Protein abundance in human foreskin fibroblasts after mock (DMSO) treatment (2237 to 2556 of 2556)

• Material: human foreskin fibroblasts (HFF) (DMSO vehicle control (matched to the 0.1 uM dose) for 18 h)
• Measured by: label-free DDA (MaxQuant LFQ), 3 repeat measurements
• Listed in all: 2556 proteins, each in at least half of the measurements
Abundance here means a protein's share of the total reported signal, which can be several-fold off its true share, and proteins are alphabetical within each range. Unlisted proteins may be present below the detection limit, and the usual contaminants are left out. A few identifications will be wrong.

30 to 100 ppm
Gene name	Accession
AAAS	Q9NRG9
AK5	Q9Y6K8
ALG2	Q9H553
ANLN	Q9NQW6
APOOL	Q6UXV4
ARHGAP18	Q8N392
CDK11B/CDK11A	P21127
CKB	P12277
CLCC1	Q96S66
CNOT1	A5YKK6
CRIP2	P52943
CSK	P41240
CYGB	Q8WWM9
DDX21	Q9NR30
DHCR7	Q9UBM7
DHRSX	Q8N5I4
EIF2B2	P49770
EPS15	P42566
FAF1	Q9UNN5
FRMD6	Q96NE9
GFM1	Q96RP9
GLUL	P15104
GNAI1	P63096
GOLGA5	Q8TBA6
GOLPH3	Q9H4A6
GSK3B	P49841
GTF2F1	P35269
HGH1	Q9BTY7
HLA-B	P01889
KDSR	Q06136
LAGE3	Q14657
LAMB2	P55268
LETM1	O95202
LIMS2	Q7Z4I7
LLGL1	Q15334
LRRC15	Q8TF66
MGMT	P16455
MON2	Q7Z3U7
MSH2	P43246
MTOR	P42345
NAV1	Q8NEY1
NFKB2	Q00653
NHERF1	O14745
NOP56	O00567
NRAS	P01111
NUP35	Q8NFH5
OSBPL8	Q9BZF1
PELP1	Q8IZL8
PHLDB2	Q86SQ0
POLR2C	P19387
PPCS	Q9HAB8
RAB22A	Q9UL26
RASA1	P20936
RBM17	Q96I25
RBMS1	P29558
RILPL1	Q5EBL4
RPA2	P15927
SAMHD1	Q9Y3Z3
SCYL1	Q96KG9
SDF4	Q9BRK5
SLC1A4	P43007
SLC25A13	Q9UJS0
SLC4A7	Q9Y6M7
SMARCE1	Q969G3
SMPD1	P17405
STXBP1	P61764
TBC1D23	Q9NUY8
TBC1D5	Q92609
TMEM263	Q8WUH6
TOM1L2	Q6ZVM7
TOP2A	P11388
TRIM16/TRIM16L	O95361
TUBGCP2	Q9BSJ2
UBE2H	P62256
UBE2R2	Q712K3
UBXN4	Q92575
UMPS	P11172
VAMP7	P51809
WIPF1	O43516
ZFPL1	O95159
ZNF638	Q14966

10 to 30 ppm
Gene name	Protein id
AACS	Q86V21
ACAD9	Q9H845
ACADM	P11310
ACOT8	O14734
ADAM10	O14672
ADAM9	Q13443
ADD3	Q9UEY8
AFAP1	Q8N556
AGO2	Q9UKV8
AGTRAP	Q6RW13
AKT1S1	Q96B36
ANAPC7	Q9UJX3
APLP2	Q06481
ARFIP2	P53365
ARHGAP35	Q9NRY4
ASCC2	Q9H1I8
ATP6V0A2	Q9Y487
ATXN10	Q9UBB4
AUP1	Q9Y679
AXL	P30530
B4GALT1	P15291
BABAM1	Q9NWV8
BICD2	Q8TD16
BOP1	Q14137
BPGM	P07738
CACNA2D1	P54289
CASP7	P55210
CC2D1A	Q6P1N0
CCDC90B	Q9GZT6
CCDC93	Q567U6
CDKN2AIP	Q9NXV6
CKAP5	Q14008
CLCN7	P51798
CLN6	Q9NWW5
CLUH	O75153
COG7	P83436
COMMD10	Q9Y6G5
COPG2	Q9UBF2
CPD	O75976
CPT2	P23786
CUL5	Q93034
CUX1	Q13948
DCTN4	Q9UJW0
DDI2	Q5TDH0
DDX23	Q9BUQ8
DDX41	Q9UJV9
DECR2	Q9NUI1
DHX29	Q7Z478
DIP2B	Q9P265
DNAJB12	Q9NXW2
DOCK10	Q96BY6
DUSP23	Q9BVJ7
DVL2	O14641
ECI2	O75521
ECM1	Q16610
EEF2K	O00418
EFL1	Q7Z2Z2
EIF2AK4	Q9P2K8
EIF2B5	Q13144
ELMO2	Q96JJ3
EMC8	O43402
EML1	O00423
EML4	Q9HC35
ENPP1	P22413
EPS15L1	Q9UBC2
EPS8L2	Q9H6S3
ERAP2	Q6P179
ERF	P50548
ETFDH	Q16134
FAS	P25445
FAT1	Q14517
FDFT1	P37268
FGD4	Q96M96
FHIP2A	Q5W0V3
FXR2	P51116
FYTTD1	Q96QD9
GAPVD1	Q14C86
GATAD2A	Q86YP4
GK/GK3/GK2	P32189
GLIPR2	Q9H4G4
GLYR1	Q49A26
GMDS	O60547
GMPR2	Q9P2T1
GNL1	P36915
GOLM2	Q6P4E1
GPR107	Q5VW38
GSDME	O60443
GSTM4/GSTM1	Q03013
GUSB	P08236
HECTD1	Q9ULT8
HIKESHI	Q53FT3
HPF1	Q9NWY4
IKBKG	Q9Y6K9
INA	Q16352
INPPL1	O15357
IPO9	Q96P70
IRF2BPL	Q9H1B7
ITGB3	P05106
ITPRID2	P28290
KCMF1	Q9P0J7
KDM1A	O60341
KIF2A	O00139
KIFBP	Q96EK5
KIRREL1	Q96J84
KLC2	Q9H0B6
LANCL2	Q9NS86
LARP4	Q71RC2
LDLR	P01130
LEO1	Q8WVC0
LHPP	Q9H008
LIPA	P38571
LRRC8A	Q8IWT6
LRSAM1	Q6UWE0
LYPLAL1	Q5VWZ2
LZTFL1	Q9NQ48
MAGED1	Q9Y5V3
MAN2A1	Q16706
ME2	P23368
MICAL2	O94851
MICALL1	Q8N3F8
MKI67	P46013
MMP2	P08253
MRPS26	Q9BYN8
MRPS27	Q92552
MRPS28	Q9Y2Q9
MRPS31	Q92665
MSH6	P52701
MTMR6	Q9Y217
MTSS2	Q765P7
NCAPD2	Q15021
NCDN	Q9UBB6
NCOR2	Q9Y618
NEU1	Q99519
NHLRC2	Q8NBF2
NID1	P14543
NIF3L1	Q9GZT8
NIT1	Q86X76
NLN	Q9BYT8
NME3	Q13232
NOP2	P46087
NOP58	Q9Y2X3
NOSIP	Q9Y314
NOTCH2	Q04721
NPEPL1	Q8NDH3
NRM	Q8IXM6
NUFIP2	Q7Z417
NUP37	Q8NFH4
NUP85	Q9BW27
NUP88	Q99567
OCRL	Q01968
OSBPL3	Q9H4L5
PDE12	Q6L8Q7
PKN1	Q16512
PLCG1	P19174
POLA2	Q14181
POLR2G	P62487
POP1	Q99575
PPIL3	Q9H2H8
PPP4C	P60510
PPP4R3A	Q6IN85
PRKAG1	P54619
PRKCI	P41743
PYGL	P06737
QNG1	Q5T6V5
RAB2B	Q8WUD1
RAB34	Q9BZG1
RAB8B	Q92930
RABEP1	Q15276
RABEP2	Q9H5N1
RAC2	P15153
RACGAP1	Q9H0H5
RAD21	O60216
RBBP9	O75884
RBM10	P98175
RBM38/RBM24	Q9H0Z9
RDH14	Q9HBH5
REPS1	Q96D71
RFC3	P40938
RMDN3	Q96TC7
RPS6KA3	P51812
RRM2	P31350
RUFY1	Q96T51
SCUBE3	Q8IX30
SCYL2	Q6P3W7
SDF2L1	Q9HCN8
SEC14L2	O76054
SEPTIN5	Q99719
SERPINB9	P50453
SETD3	Q86TU7
SGCB	Q16585
SGCD	Q92629
SGPL1	O95470
SKIC2	Q15477
SKIC3	Q6PGP7
SLC17A5	Q9NRA2
SLC35B2	Q8TB61
SLC44A1	Q8WWI5
SLFN5	Q08AF3
SMARCC1	Q92922
SMARCD2	Q92925
SMCHD1	A6NHR9
SNTB1	Q13884
SNX17	Q15036
SON	P18583
SQLE	Q14534
SRC	P12931
SRSF9	Q13242
STX4	Q12846
STXBP5	Q5T5C0
SVIL	O95425
SYAP1	Q96A49
TAP1	Q03518
TBC1D10B	Q4KMP7
TBC1D17	Q9HA65
TBCE	Q15813
TFAM	Q00059
TFCP2	Q12800
TIGAR	Q9NQ88
TKFC	Q3LXA3
TMEM214	Q6NUQ4
TMX2	Q9Y320
TNFRSF11B	O00300
TOMM22	Q9NS69
TRA2A	Q13595
TRIM26	Q12899
TRMT10C	Q7L0Y3
UBASH3B	Q8TF42
UBE3A	Q05086
UBXN7	O94888
VPS35L	Q7Z3J2
VTI1B	Q9UEU0
WDR13	Q9H1Z4
WNK1	Q9H4A3
XPO7	Q9UIA9
YARS2	Q9Y2Z4
YME1L1	Q96TA2
ZC3H4	Q9UPT8

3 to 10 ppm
Symbol	Accession
ITGA6	P23229
SENP3	Q9H4L4